**Vacuolar protein sorting-associated protein 29 (VPS29) in Felis catus**

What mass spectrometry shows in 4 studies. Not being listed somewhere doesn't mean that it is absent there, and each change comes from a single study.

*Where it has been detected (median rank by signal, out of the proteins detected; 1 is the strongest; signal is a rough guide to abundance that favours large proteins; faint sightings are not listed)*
oocytes	#800 of 3200 (1 study)
connective tissue	#860 of 1800 (1 study)
renal cortex	#1000 of 2600 (1 study)
renal medulla	#1000 of 2400 (1 study)
brain	#790 of 1300 (1 study)
skeletal muscle	#990 of 2100 (1 study)